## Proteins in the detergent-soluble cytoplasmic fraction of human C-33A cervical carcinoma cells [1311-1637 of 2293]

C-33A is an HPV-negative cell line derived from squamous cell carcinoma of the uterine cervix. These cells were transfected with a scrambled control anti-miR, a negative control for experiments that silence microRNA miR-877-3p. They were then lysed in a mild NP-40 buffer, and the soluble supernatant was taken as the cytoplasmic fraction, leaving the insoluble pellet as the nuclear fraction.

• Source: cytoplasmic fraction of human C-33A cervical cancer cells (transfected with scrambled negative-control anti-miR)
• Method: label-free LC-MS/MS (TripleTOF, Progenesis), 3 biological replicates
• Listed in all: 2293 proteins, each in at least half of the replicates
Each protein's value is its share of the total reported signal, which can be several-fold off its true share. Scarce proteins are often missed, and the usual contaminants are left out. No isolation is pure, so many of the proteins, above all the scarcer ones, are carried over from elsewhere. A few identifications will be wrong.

• CEP131 – Centrosomal protein of 131 kDa; 49 ppm, known location: cytoplasm and cytoskeleton
• NUP155 – Nuclear pore complex protein Nup155; 49 ppm, known location: nucleus and nuclear pore complex
• TSFM – Elongation factor Ts, mitochondrial; 49 ppm, known location: mitochondrion
• SMARCA5 – SWI/SNF-related matrix-associated actin-dependent regulator of chromatin subfamily A member 5; 48 ppm, known location: nucleus and chromosome
• POLR2B – DNA-directed RNA polymerase II subunit RPB2; 48 ppm, known location: nucleus
• NAA25 – N-alpha-acetyltransferase 25, NatB auxiliary subunit; 48 ppm, known location: cytoplasm
• WASF2/WASF3 – Actin-binding protein WASF2; 48 ppm, known location: cytoplasm and cytoskeleton
• VIPAS39 – Spermatogenesis-defective protein 39 homolog; 48 ppm, known location: cytoplasm and cytoplasmic vesicle
• CUL2 – Cullin-2; 48 ppm, known location: nucleus
• DYNC1I2 – Cytoplasmic dynein 1 intermediate chain 2; 48 ppm, known location: cytoplasm and cytoskeleton
• MTREX – Exosome RNA helicase MTR4; 48 ppm, known location: nucleus and nucleoplasm
• ECHDC1 – Ethylmalonyl-CoA decarboxylase; 48 ppm, known location: cytoplasm and cytosol
• DNAAF10 – Dynein axonemal assembly factor 10; 48 ppm, known location: dynein axonemal particle
• EIF2A – Eukaryotic translation initiation factor 2A; 48 ppm
• NAXE – NAD(P)H-hydrate epimerase; 48 ppm, known location: mitochondrion and secreted
• CORO1B – Coronin-1B; 48 ppm, known location: cytoplasm and cytoskeleton
• TMX3 – Protein disulfide-isomerase TMX3; 48 ppm, known location: endoplasmic reticulum
• LSS – Lanosterol synthase; 48 ppm, known location: endoplasmic reticulum
• GAA – Lysosomal alpha-glucosidase; 47 ppm, known location: lysosome
• ARMC6 – Armadillo repeat-containing protein 6; 47 ppm
• CMBL – Carboxymethylenebutenolidase homolog; 47 ppm, known location: cytoplasm and cytosol
• LRBA – Lipopolysaccharide-responsive and beige-like anchor protein; 47 ppm, known location: cell membrane and endoplasmic reticulum
• PHPT1 – 14 kDa phosphohistidine phosphatase; 47 ppm, known location: cytoplasm
• RSU1 – Ras suppressor protein 1; 47 ppm
• LASP1 – LIM and SH3 domain protein 1; 47 ppm, known location: cytoplasm and cell cortex
• THRAP3 – Thyroid hormone receptor-associated protein 3; 47 ppm, known location: nucleus and nucleoplasm
• U2SURP – U2 snRNP-associated SURP motif-containing protein; 47 ppm, known location: nucleus
• LIG1 – DNA ligase 1; 47 ppm, known location: nucleus
• SAFB – Scaffold attachment factor B1; 46 ppm, known location: nucleus
• LARP4 – La-related protein 4; 46 ppm, known location: cytoplasm and stress granule
• MRPS27 – Small ribosomal subunit protein mS27; 46 ppm, known location: cytoplasm and mitochondrion
• COL3A1 – Collagen alpha-1(III) chain; 46 ppm, known location: secreted and extracellular space
• SEC16A – Protein transport protein Sec16A; 46 ppm, known location: endoplasmic reticulum and Golgi
• SCRIB – Protein scribble homolog; 46 ppm, known location: cell membrane and cell junction
• PDCD5 – Programmed cell death protein 5; 46 ppm
• DENR – Density-regulated protein; 46 ppm, known location: cytoplasm
• ACOT9 – Acyl-coenzyme A thioesterase 9, mitochondrial; 45 ppm, known location: mitochondrion
• TRA2A – Transformer-2 protein homolog alpha; 45 ppm, known location: nucleus
• RIC8A – Chaperone Ric-8A; 45 ppm, known location: cytoplasm and cell cortex
• CAMK1 – Calcium/calmodulin-dependent protein kinase type 1; 45 ppm, known location: cytoplasm and nucleus
• ANKFY1 – Rabankyrin-5; 45 ppm, known location: cytoplasm and endosome membrane
• AP2S1 – AP-2 complex subunit sigma; 45 ppm, known location: cell membrane and membrane
• COLGALT1 – Procollagen galactosyltransferase 1; 45 ppm, known location: endoplasmic reticulum
• PBK – Lymphokine-activated killer T-cell-originated protein kinase; 45 ppm
• NDUFAB1 – Acyl carrier protein, mitochondrial; 45 ppm, known location: mitochondrion
• VWA3B – von Willebrand factor A domain-containing protein 3B; 45 ppm, known location: cytoplasm
• SF3A2 – Splicing factor 3A subunit 2; 45 ppm, known location: nucleus
• RBM14 – RNA-binding protein 14; 45 ppm, known location: nucleus and nucleolus
• NDUFB10 – NADH dehydrogenase [ubiquinone] 1 beta subcomplex subunit 10; 45 ppm, known location: mitochondrion
• ACIN1 – Apoptotic chromatin condensation inducer in the nucleus; 45 ppm, known location: nucleus and nucleoplasm
• CHD4 – Chromodomain-helicase-DNA-binding protein 4; 45 ppm, known location: nucleus and cytoplasm
• PPP6C – Serine/threonine-protein phosphatase 6 catalytic subunit; 45 ppm, known location: mitochondrion and cytoplasm
• PPP1R7 – Protein phosphatase 1 regulatory subunit 7; 44 ppm, known location: nucleus
• NME4 – Nucleoside diphosphate kinase, mitochondrial; 44 ppm, known location: mitochondrion
• ADRM1 – Proteasomal ubiquitin receptor ADRM1; 44 ppm, known location: cytoplasm and nucleus
• MRPL39 – Large ribosomal subunit protein mL39; 44 ppm, known location: mitochondrion
• ERBB2 – Receptor tyrosine-protein kinase erbB-2; 44 ppm, known location: cell membrane and cell projection
• WAPL – Wings apart-like protein homolog; 44 ppm, known location: nucleus and chromosome
• RTF2 – Replication termination factor 2; 44 ppm, known location: chromosome
• TM9SF3 – Transmembrane 9 superfamily member 3; 44 ppm, known location: membrane
• CIRBP – Cold-inducible RNA-binding protein; 44 ppm, known location: nucleus and nucleoplasm
• MRPS9 – Small ribosomal subunit protein uS9m; 44 ppm, known location: mitochondrion
• QRICH1 – Transcriptional regulator QRICH1; 44 ppm, known location: nucleus and cytoplasm
• AFG3L2 – Mitochondrial inner membrane m-AAA protease component AFG3L2; 44 ppm, known location: mitochondrion
• MAGEA10 – Melanoma-associated antigen 10; 44 ppm, known location: nucleus
• SGTA – Small glutamine-rich tetratricopeptide repeat-containing protein alpha; 44 ppm, known location: cytoplasm and nucleus
• SARNP – SAP domain-containing ribonucleoprotein; 43 ppm, known location: nucleus
• IMPA1 – Inositol monophosphatase 1; 43 ppm, known location: cytoplasm
• PLAA – Phospholipase A-2-activating protein; 43 ppm, known location: nucleus and cytoplasm
• DECR1 – 2,4-dienoyl-CoA reductase [(3E)-enoyl-CoA-producing], mitochondrial; 43 ppm, known location: mitochondrion
• ARMC1 – Armadillo repeat-containing protein 1; 43 ppm, known location: cytoplasm and mitochondrion
• PLPBP – Pyridoxal phosphate homeostasis protein; 43 ppm
• GNB2 – Guanine nucleotide-binding protein G(I)/G(S)/G(T) subunit beta-2; 43 ppm, known location: cytoplasm and perinuclear region
• PHF6 – PHD finger protein 6; 43 ppm, known location: nucleus and nucleolus
• UROD – Uroporphyrinogen decarboxylase; 43 ppm, known location: cytoplasm and cytosol
• DDX47 – Probable ATP-dependent RNA helicase DDX47; 43 ppm, known location: nucleus and nucleolus
• ERLIN2 – Erlin-2; 43 ppm, known location: endoplasmic reticulum
• THEM6 – Protein THEM6; 43 ppm, known location: secreted
• SLC46A2 – Solute carrier family 46 member 2; 43 ppm, known location: endosome membrane and cell membrane
• NAGK – N-acetyl-D-glucosamine kinase; 43 ppm
• GGCT – Gamma-glutamylcyclotransferase; 43 ppm
• PRPS1 – Ribose-phosphate pyrophosphokinase 1; 43 ppm
• STUB1 – E3 ubiquitin-protein ligase CHIP; 43 ppm, known location: cytoplasm and nucleus
• SRPK1 – SRSF protein kinase 1; 43 ppm, known location: cytoplasm and nucleus
• NUCB2 – Nucleobindin-2; 43 ppm, known location: Golgi and membrane
• SLC39A14 – Metal cation symporter ZIP14; 43 ppm, known location: cell membrane and apical cell membrane
• GAPDHS – Glyceraldehyde-3-phosphate dehydrogenase, testis-specific; 43 ppm, known location: cytoplasm
• GTF2E2 – Transcription initiation factor IIE subunit beta; 43 ppm, known location: nucleus
• ERLIN1 – Erlin-1; 42 ppm, known location: endoplasmic reticulum
• QKI – KH domain-containing RNA-binding protein QKI; 42 ppm, known location: nucleus and cytoplasm
• TOP2B – DNA topoisomerase 2-beta; 42 ppm, known location: nucleus and nucleolus
• GNAI3/GNAI2 – Guanine nucleotide-binding protein G(i) subunit alpha-3; 42 ppm, known location: cytoplasm and cell membrane
• LLGL1 – Lethal(2) giant larvae protein homolog 1; 42 ppm, known location: early endosome membrane and Golgi
• CDC123 – Translation initiation factor eIF2 assembly protein; 42 ppm, known location: cytoplasm
• MTHFD1L – Monofunctional C1-tetrahydrofolate synthase, mitochondrial; 42 ppm, known location: mitochondrion
• HP1BP3 – Heterochromatin protein 1-binding protein 3; 41 ppm, known location: nucleus and chromosome
• SNX12 – Sorting nexin-12; 41 ppm, known location: membrane
• RAB9A – Ras-related protein Rab-9A; 41 ppm, known location: cell membrane and endoplasmic reticulum
• FAM162A – Protein FAM162A; 41 ppm, known location: mitochondrion
• HMGB2 – High mobility group protein B2; 41 ppm, known location: nucleus and chromosome
• EXOSC2 – Exosome complex component RRP4; 41 ppm, known location: cytoplasm and nucleus
• SMC1A – Structural maintenance of chromosomes protein 1A; 41 ppm, known location: nucleus and chromosome
• CGN – Cingulin; 41 ppm, known location: cell junction and tight junction
• FKBP8 – Peptidyl-prolyl cis-trans isomerase FKBP8; 41 ppm, known location: mitochondrion
• OGFR – Opioid growth factor receptor; 40 ppm, known location: cytoplasm and nucleus
• TMED9 – Transmembrane emp24 domain-containing protein 9; 40 ppm, known location: endoplasmic reticulum and Golgi
• PRPH – Peripherin; 40 ppm, known location: cytoplasm and cytoskeleton
• SF3B4 – Splicing factor 3B subunit 4; 40 ppm, known location: nucleus
• RAB18 – Ras-related protein Rab-18; 40 ppm, known location: endoplasmic reticulum and Golgi
• POLD2 – DNA polymerase delta subunit 2; 40 ppm, known location: nucleus
• DYNC1LI2 – Cytoplasmic dynein 1 light intermediate chain 2; 40 ppm, known location: cytoplasm and cytoskeleton
• PDLIM7 – PDZ and LIM domain protein 7; 40 ppm, known location: cytoplasm and cytoskeleton
• FBL – rRNA 2'-O-methyltransferase fibrillarin; 40 ppm, known location: nucleus and nucleolus
• NOMO3/NOMO2/NOMO1 – BOS complex subunit NOMO3; 40 ppm, known location: endoplasmic reticulum
• ADD1 – Alpha-adducin; 39 ppm, known location: cytoplasm and cytoskeleton
• BICD2 – Protein bicaudal D homolog 2; 39 ppm, known location: Golgi and cytoplasm
• ENOPH1 – Enolase-phosphatase E1; 39 ppm, known location: cytoplasm and nucleus
• LRWD1 – Leucine-rich repeat and WD repeat-containing protein 1; 39 ppm, known location: nucleus and chromosome
• TIPRL – TIP41-like protein; 39 ppm, known location: cytoplasm
• UBFD1 – Ubiquitin domain-containing protein UBFD1; 39 ppm
• SAMM50 – Sorting and assembly machinery component 50 homolog; 39 ppm, known location: mitochondrion and cytoplasm
• EMC1 – ER membrane protein complex subunit 1; 39 ppm, known location: endoplasmic reticulum
• CTBP1 – C-terminal-binding protein 1; 39 ppm, known location: cytoplasm and nucleus
• CSK – Tyrosine-protein kinase CSK; 39 ppm, known location: cytoplasm and cell membrane
• TRMT6 – tRNA (adenine(58)-N(1))-methyltransferase non-catalytic subunit TRM6; 38 ppm, known location: nucleus
• HACD3 – Very-long-chain (3R)-3-hydroxyacyl-CoA dehydratase 3; 38 ppm, known location: endoplasmic reticulum
• SLC16A1 – Monocarboxylate transporter 1; 38 ppm, known location: cell membrane and basolateral cell membrane
• STK4 – Serine/threonine-protein kinase 4; 38 ppm, known location: cytoplasm and nucleus
• PPP4R1 – Serine/threonine-protein phosphatase 4 regulatory subunit 1; 38 ppm
• WDHD1 – WD repeat and HMG-box DNA-binding protein 1; 38 ppm, known location: nucleus and nucleoplasm
• ASMTL – Probable bifunctional dTTP/UTP pyrophosphatase/methyltransferase protein; 38 ppm
• USP39 – Ubiquitin carboxyl-terminal hydrolase 39; 38 ppm, known location: nucleus
• MOB4 – MOB-like protein phocein; 38 ppm, known location: cytoplasm and perinuclear region
• MAD2L1 – Mitotic spindle assembly checkpoint protein MAD2A; 38 ppm, known location: nucleus and chromosome
• ADISSP – Adipose-secreted signaling protein; 38 ppm, known location: secreted
• LSM14B – Protein LSM14 homolog B; 37 ppm, known location: cytoplasm and cytoplasmic ribonucleoprotein granule
• PTRH2 – Peptidyl-tRNA hydrolase 2, mitochondrial; 37 ppm, known location: mitochondrion
• AP3M1 – AP-3 complex subunit mu-1; 37 ppm, known location: Golgi and cytoplasmic vesicle membrane
• SLK/DLGAP3 – STE20-like serine/threonine-protein kinase; 37 ppm, known location: cytoplasm
• CNGA1 – Cyclic nucleotide-gated channel alpha-1; 37 ppm, known location: cell membrane
• FAR1 – Fatty acyl-CoA reductase 1; 37 ppm, known location: peroxisome
• URI1 – Unconventional prefoldin RPB5 interactor 1; 37 ppm, known location: nucleus and cytoplasm
• CARS1 – Cysteine--tRNA ligase, cytoplasmic; 37 ppm, known location: cytoplasm
• CCDC134 – Coiled-coil domain-containing protein 134; 37 ppm, known location: endoplasmic reticulum and secreted
• RFC2 – Replication factor C subunit 2; 37 ppm, known location: nucleus
• ACSL4 – Long-chain-fatty-acid--CoA ligase 4; 37 ppm, known location: mitochondrion and peroxisome
• PTMA – Prothymosin alpha; 37 ppm, known location: nucleus
• FLAD1 – FAD synthase; 37 ppm, known location: mitochondrion and cytoplasm
• HK2 – Hexokinase-2; 37 ppm, known location: mitochondrion and cytoplasm
• ADI1 – Acireductone dioxygenase; 37 ppm, known location: cytoplasm and nucleus
• SH3GL1 – Endophilin-A2; 37 ppm, known location: cytoplasm and early endosome membrane
• TET2 – Methylcytosine dioxygenase TET2; 37 ppm, known location: nucleus and chromosome
• SLC25A10/MRPL12 – Mitochondrial dicarboxylate carrier; 36 ppm, known location: mitochondrion
• NIF3L1 – NIF3-like protein 1; 36 ppm, known location: cytoplasm and nucleus
• TOP2A – DNA topoisomerase 2-alpha; 36 ppm, known location: cytoplasm and nucleus
• BTF3L4 – Transcription factor BTF3 homolog 4; 36 ppm
• MRPS5 – Small ribosomal subunit protein uS5m; 36 ppm, known location: mitochondrion
• LAMB3 – Laminin subunit beta-3; 36 ppm, known location: secreted and extracellular space
• BCAT1 – Branched-chain-amino-acid aminotransferase, cytosolic; 36 ppm, known location: cytoplasm
• LMAN2 – Vesicular integral-membrane protein VIP36; 36 ppm, known location: endoplasmic reticulum and Golgi
• BOLA2 – BolA-like protein 2; 36 ppm, known location: cytoplasm and nucleus
• PPIH – Peptidyl-prolyl cis-trans isomerase H; 35 ppm, known location: nucleus and cytoplasm
• AQR – RNA helicase aquarius; 35 ppm, known location: nucleus and nucleoplasm
• AKAP1 – A-kinase anchor protein 1, mitochondrial; 35 ppm, known location: mitochondrion
• G3BP2 – Ras GTPase-activating protein-binding protein 2; 35 ppm, known location: cytoplasm and stress granule
• PKN2 – Serine/threonine-protein kinase N2; 35 ppm, known location: cytoplasm and nucleus
• TUBB4A – Tubulin beta-4A chain; 35 ppm, known location: cytoplasm and cytoskeleton
• RNPS1 – RNA-binding protein with serine-rich domain 1; 35 ppm, known location: nucleus and cytoplasm
• TRMT10C – tRNA methyltransferase 10 homolog C; 35 ppm, known location: mitochondrion
• ADSS1 – Adenylosuccinate synthetase isozyme 1; 35 ppm, known location: cytoplasm
• NRAS/HRAS/KRAS – GTPase NRas; 34 ppm, known location: cell membrane and Golgi
• NDUFA10 – NADH dehydrogenase [ubiquinone] 1 alpha subcomplex subunit 10, mitochondrial; 34 ppm, known location: mitochondrion
• NAA50 – N-alpha-acetyltransferase 50; 34 ppm, known location: cytoplasm and nucleus
• CTBP2 – C-terminal-binding protein 2; 34 ppm, known location: nucleus and synapse
• TRAPPC3 – Trafficking protein particle complex subunit 3; 34 ppm, known location: Golgi and endoplasmic reticulum
• ELP2 – Elongator complex protein 2; 34 ppm, known location: cytoplasm and nucleus
• SUCLA2 – Succinate--CoA ligase [ADP-forming] subunit beta, mitochondrial; 34 ppm, known location: mitochondrion
• SART3 – Spliceosome associated factor 3, U4/U6 recycling protein; 34 ppm, known location: nucleus and nucleoplasm
• SEC31B – Protein transport protein Sec31B; 34 ppm, known location: cytoplasm and cytoplasmic vesicle
• LSM3 – U6 snRNA-associated Sm-like protein LSm3; 34 ppm, known location: nucleus
• FIS1 – Mitochondrial fission 1 protein; 34 ppm, known location: mitochondrion and peroxisome
• POLR2H – DNA-directed RNA polymerases I, II, and III subunit RPABC3; 34 ppm, known location: nucleus and nucleolus
• PARD6B/PARD6G – Partitioning defective 6 homolog beta; 34 ppm, known location: cytoplasm and cell membrane
• MRPS35 – Small ribosomal subunit protein mS35; 34 ppm, known location: mitochondrion
• PSPH – Phosphoserine phosphatase; 33 ppm, known location: cytoplasm and cytosol
• TUBB2A – Tubulin beta-2A chain; 33 ppm, known location: cytoplasm and cytoskeleton
• COX5A – Cytochrome c oxidase subunit 5A, mitochondrial; 33 ppm, known location: mitochondrion
• RAB21 – Ras-related protein Rab-21; 33 ppm, known location: endoplasmic reticulum and Golgi
• TOMM40 – Mitochondrial import receptor subunit TOM40 homolog; 33 ppm, known location: mitochondrion
• TMED7 – Transmembrane emp24 domain-containing protein 7; 33 ppm, known location: endoplasmic reticulum and Golgi
• SCAMP3 – Secretory carrier-associated membrane protein 3; 33 ppm, known location: membrane
• UBTF – Nucleolar transcription factor 1; 33 ppm, known location: nucleus and nucleolus
• HYPK – Huntingtin-interacting protein K; 33 ppm, known location: nucleus and cytoplasm
• MVD – Diphosphomevalonate decarboxylase; 33 ppm, known location: cytoplasm
• CAPNS1 – Calpain small subunit 1; 33 ppm, known location: cytoplasm and cell membrane
• DCTPP1 – dCTP pyrophosphatase 1; 33 ppm, known location: mitochondrion and nucleus
• FARSA – Phenylalanine--tRNA ligase alpha subunit; 33 ppm, known location: cytoplasm
• EHBP1 – EH domain-binding protein 1; 33 ppm, known location: cytoplasm and membrane
• SUGT1 – Protein SGT1 homolog; 33 ppm, known location: cytoplasm and nucleus
• PDXK – Pyridoxal kinase; 33 ppm, known location: cytoplasm and cytosol
• PRKACA – cAMP-dependent protein kinase catalytic subunit alpha; 33 ppm, known location: cytoplasm and cell membrane
• TIGAR – Fructose-2,6-bisphosphatase TIGAR; 33 ppm, known location: cytoplasm and nucleus
• STRIP1/STRIP2 – Striatin-interacting protein 1; 33 ppm, known location: cytoplasm
• LRRIQ1 – Leucine-rich repeat- and IQ domain-containing protein 1; 32 ppm
• CDK9 – Cyclin-dependent kinase 9; 32 ppm, known location: nucleus and cytoplasm
• RPS6KA4/RPS6KA5/VAV2 – Ribosomal protein S6 kinase alpha-4; 32 ppm, known location: nucleus
• EML4 – Echinoderm microtubule-associated protein-like 4; 32 ppm, known location: cytoplasm and cytoskeleton
• DNAJA3 – DnaJ homolog subfamily A member 3, mitochondrial; 32 ppm, known location: mitochondrion and cytoplasm
• PPP1CC – Serine/threonine-protein phosphatase PP1-gamma catalytic subunit; 32 ppm, known location: cytoplasm and nucleus
• MPI – Mannose-6-phosphate isomerase; 32 ppm, known location: cytoplasm
• MLH1 – DNA mismatch repair protein Mlh1; 32 ppm, known location: nucleus and chromosome
• CDC73 – Parafibromin; 32 ppm, known location: nucleus
• ZC3HC1 – Zinc finger C3HC-type protein 1; 32 ppm, known location: nucleus
• CHCHD3 – MICOS complex subunit MIC19; 32 ppm, known location: mitochondrion and cytoplasm
• RPP30 – Ribonuclease P protein subunit p30; 32 ppm, known location: nucleus and nucleolus
• ISOC1 – Isochorismatase domain-containing protein 1; 32 ppm
• MRPS23 – Small ribosomal subunit protein mS23; 32 ppm, known location: mitochondrion
• PRC1 – Protein regulator of cytokinesis 1; 31 ppm, known location: nucleus and cytoplasm
• NUBP2 – Cytosolic Fe-S cluster assembly factor NUBP2; 31 ppm, known location: nucleus and cytoplasm
• POTEJ – POTE ankyrin domain family member J; 31 ppm
• TMEM43 – Transmembrane protein 43; 31 ppm, known location: endoplasmic reticulum and nucleus
• ARL1 – ADP-ribosylation factor-like protein 1; 31 ppm, known location: Golgi and membrane
• ACYP1 – Acylphosphatase-1; 31 ppm
• PTPN1 – Tyrosine-protein phosphatase non-receptor type 1; 31 ppm, known location: endoplasmic reticulum
• UFD1 – Ubiquitin recognition factor in ER-associated degradation protein 1; 31 ppm, known location: nucleus and cytoplasm
• RNMT – mRNA cap guanine-N(7) methyltransferase; 31 ppm, known location: nucleus
• GALE – UDP-glucose 4-epimerase; 31 ppm
• NNT – NAD(P) transhydrogenase, mitochondrial; 31 ppm, known location: mitochondrion
• PPIG – Peptidyl-prolyl cis-trans isomerase G; 31 ppm, known location: nucleus
• TP53 – Cellular tumor antigen p53; 31 ppm, known location: cytoplasm and nucleus
• CNPY2 – Protein canopy homolog 2; 31 ppm, known location: endoplasmic reticulum
• LRRFIP1 – Leucine-rich repeat flightless-interacting protein 1; 31 ppm, known location: nucleus and cytoplasm
• LEO1 – RNA polymerase-associated protein LEO1; 31 ppm, known location: nucleus
• SGPL1 – Sphingosine-1-phosphate lyase 1; 31 ppm, known location: endoplasmic reticulum
• TBL2/ARHGEF28 – Transducin beta-like protein 2; 31 ppm
• CLPP – ATP-dependent Clp protease proteolytic subunit, mitochondrial; 31 ppm, known location: mitochondrion
• GIPC1 – PDZ domain-containing protein GIPC1; 30 ppm, known location: cytoplasm and membrane
• CDK5 – Cyclin-dependent kinase 5; 30 ppm, known location: cytoplasm and nucleus
• TRMT1 – tRNA (guanine(26)-N(2))-dimethyltransferase; 30 ppm, known location: mitochondrion and nucleus
• PHC3 – Polyhomeotic-like protein 3; 30 ppm, known location: nucleus
• ASF1B/ASF1A – Histone chaperone ASF1B; 30 ppm, known location: nucleus and cytoplasm
• DBI – Acyl-CoA-binding protein; 30 ppm, known location: endoplasmic reticulum and Golgi
• EPS15L1 – Epidermal growth factor receptor substrate 15-like 1; 30 ppm, known location: cell membrane and nucleus
• RHEB – GTP-binding protein Rheb; 30 ppm, known location: endomembrane system and lysosome
• CAB39/CAB39L – Calcium-binding protein 39; 30 ppm, known location: cytoplasm
• CRLF3 – Cytokine receptor-like factor 3; 30 ppm, known location: cytoplasm
• ARFGAP2 – ADP-ribosylation factor GTPase-activating protein 2; 30 ppm, known location: cytoplasm and Golgi
• EIF2B1 – Translation initiation factor eIF2B subunit alpha; 30 ppm, known location: cytoplasm and cytosol
• ADAR – Double-stranded RNA-specific adenosine deaminase; 30 ppm, known location: cytoplasm and nucleus
• FAM114A2 – Protein FAM114A2; 30 ppm
• EXOC2 – Exocyst complex component 2; 30 ppm, known location: midbody and midbody ring
• FNTA/NUP107 – Protein farnesyltransferase/geranylgeranyltransferase type-1 subunit alpha; 30 ppm
• LAS1L – Ribosomal biogenesis protein LAS1L; 30 ppm, known location: nucleus and nucleolus
• HSPB1 – Heat shock protein beta-1; 29 ppm, known location: cytoplasm and nucleus
• ELOC – Elongin-C; 29 ppm, known location: nucleus
• UBE2C – Ubiquitin-conjugating enzyme E2 C; 29 ppm
• MAP2K4 – Dual specificity mitogen-activated protein kinase kinase 4; 29 ppm, known location: cytoplasm and nucleus
• TFAM – Transcription factor A, mitochondrial; 29 ppm, known location: mitochondrion
• ASPSCR1 – Tether containing UBX domain for GLUT4; 29 ppm, known location: endomembrane system and endoplasmic reticulum
• CTR9 – RNA polymerase-associated protein CTR9 homolog; 29 ppm, known location: nucleus
• ABCF1 – ATP-binding cassette sub-family F member 1; 29 ppm, known location: cytoplasm and nucleus
• GNL1 – Guanine nucleotide-binding protein-like 1; 29 ppm
• WDR18 – WD repeat-containing protein 18; 29 ppm, known location: nucleus and nucleolus
• KNTC1/ACSF3 – Kinetochore-associated protein 1; 29 ppm, known location: cytoplasm and nucleus
• PRPF6 – Pre-mRNA-processing factor 6; 29 ppm, known location: nucleus and nucleoplasm
• MRPL3 – Large ribosomal subunit protein uL3m; 29 ppm, known location: mitochondrion
• TMLHE – Trimethyllysine dioxygenase, mitochondrial; 29 ppm, known location: mitochondrion
• AGL – Glycogen debranching enzyme; 29 ppm, known location: cytoplasm
• GLG1 – Golgi apparatus protein 1; 29 ppm, known location: Golgi and cytoplasm
• PELO – Protein pelota homolog; 29 ppm, known location: cytoplasm
• EEA1 – Early endosome antigen 1; 28 ppm, known location: cytoplasm and early endosome membrane
• SNRPE – Small nuclear ribonucleoprotein E; 28 ppm, known location: cytoplasm and cytosol
• GLMN – Glomulin; 28 ppm
• SMARCD1/SMARCD2 – SWI/SNF-related matrix-associated actin-dependent regulator of chromatin subfamily D member 1; 28 ppm, known location: nucleus
• ANK2 – Ankyrin-2; 28 ppm, known location: cytoplasm and cytoskeleton
• ZNF598 – E3 ubiquitin-protein ligase ZNF598; 28 ppm, known location: cytoplasm and cytosol
• CC2D1B – Coiled-coil and C2 domain-containing protein 1B; 28 ppm, known location: nucleus
• HERC2 – E3 ubiquitin-protein ligase HERC2; 28 ppm, known location: cytoplasm and cytoskeleton
• PPM1F – Protein phosphatase 1F; 28 ppm
• RAB8A – Ras-related protein Rab-8A; 28 ppm, known location: cell membrane and Golgi
• TSNAX – Translin-associated protein X; 28 ppm, known location: cytoplasm and perinuclear region
• BRD2 – Bromodomain-containing protein 2; 28 ppm, known location: nucleus and chromosome
• MYO18B – Unconventional myosin-XVIIIb; 28 ppm, known location: cytoplasm and nucleus
• CLINT1 – Clathrin interactor 1; 28 ppm, known location: cytoplasm and perinuclear region
• MRPL47 – Large ribosomal subunit protein uL29m; 28 ppm, known location: mitochondrion
• CSTF3 – Cleavage stimulation factor subunit 3; 28 ppm, known location: nucleus
• PPME1 – Protein phosphatase methylesterase 1; 28 ppm
• MRPL15 – Large ribosomal subunit protein uL15m; 27 ppm, known location: mitochondrion
• SOX2 – Transcription factor SOX-2; 27 ppm, known location: nucleus and cytoplasm
• POFUT1 – GDP-fucose protein O-fucosyltransferase 1; 27 ppm, known location: endoplasmic reticulum
• BPNT1 – 3'(2'),5'-bisphosphate nucleotidase 1; 27 ppm
• ZPR1 – Zinc finger protein ZPR1; 27 ppm, known location: nucleus and nucleolus
• UFL1 – E3 UFM1-protein ligase 1; 27 ppm, known location: endoplasmic reticulum and cytoplasm
• PIK3C2A – Phosphatidylinositol 4-phosphate 3-kinase C2 domain-containing subunit alpha; 27 ppm, known location: cell membrane and cytoplasmic vesicle
• RPS6KA3 – Ribosomal protein S6 kinase alpha-3; 27 ppm, known location: nucleus and cytoplasm
• H3-3A/H3-4 – Histone H3.3; 27 ppm, known location: nucleus and chromosome
• CEP164 – Centrosomal protein of 164 kDa; 27 ppm, known location: cytoplasm and cytoskeleton
• ALDH2 – Aldehyde dehydrogenase, mitochondrial; 27 ppm, known location: mitochondrion
• PC – Pyruvate carboxylase, mitochondrial; 27 ppm, known location: mitochondrion
• NHERF1 – Na(+)/H(+) exchange regulatory cofactor NHE-RF1; 27 ppm, known location: cytoplasm and apical cell membrane
• ALKBH5 – RNA demethylase ALKBH5; 27 ppm, known location: nucleus
• PSIP1 – PC4 and SFRS1-interacting protein; 26 ppm, known location: nucleus
• MRPL13 – Large ribosomal subunit protein uL13m; 26 ppm, known location: mitochondrion
• CYP51A1 – Lanosterol 14-alpha demethylase; 26 ppm, known location: endoplasmic reticulum and microsome membrane
• EXOSC3 – Exosome complex component RRP40; 26 ppm, known location: cytoplasm and nucleus
• TJP1 – Tight junction protein 1; 26 ppm, known location: cell membrane and cell junction
• RPL29 – Large ribosomal subunit protein eL29; 26 ppm, known location: cytoplasm
• GNL3 – Guanine nucleotide-binding protein-like 3; 26 ppm, known location: nucleus and nucleolus
• SMARCE1 – SWI/SNF-related matrix-associated actin-dependent regulator of chromatin subfamily E member 1; 26 ppm, known location: nucleus
• STK26/STK25 – Serine/threonine-protein kinase 26; 26 ppm, known location: cytoplasm and Golgi
• NCDN – Neurochondrin; 26 ppm, known location: cytoplasm and cytosol
• UAP1 – UDP-N-acetylhexosamine pyrophosphorylase; 26 ppm, known location: cytoplasm and cytosol
• HDHD2 – Haloacid dehalogenase-like hydrolase domain-containing protein 2; 26 ppm
• CAST – Calpastatin; 26 ppm
• MRPS17 – Small ribosomal subunit protein uS17m; 26 ppm, known location: mitochondrion
• THOC2 – THO complex subunit 2; 26 ppm, known location: nucleus and cytoplasm
• METAP1 – Methionine aminopeptidase 1; 26 ppm, known location: cytoplasm
• UBE2A – Ubiquitin-conjugating enzyme E2 A; 26 ppm, known location: late endosome and lysosome
• NUDT2 – Bis(5'-nucleosyl)-tetraphosphatase [asymmetrical]; 26 ppm
• UBE2S – Ubiquitin-conjugating enzyme E2 S; 26 ppm
• XPNPEP3 – Xaa-Pro aminopeptidase 3; 26 ppm, known location: mitochondrion and cytoplasm
• KDELR1 – ER lumen protein-retaining receptor 1; 26 ppm, known location: Golgi and cytoplasmic vesicle
• SERPINB6 – Serpin B6; 26 ppm, known location: cytoplasm
• SEPTIN11/SEPTIN8 – Septin-11; 25 ppm, known location: cytoplasm and cytoskeleton
• RTCA – RNA 3'-terminal phosphate cyclase; 25 ppm, known location: nucleus and nucleoplasm
• SWAP70 – Switch-associated protein 70; 25 ppm, known location: cytoplasm and cell membrane
• PPP2R1B – Serine/threonine-protein phosphatase 2A 65 kDa regulatory subunit A beta isoform; 25 ppm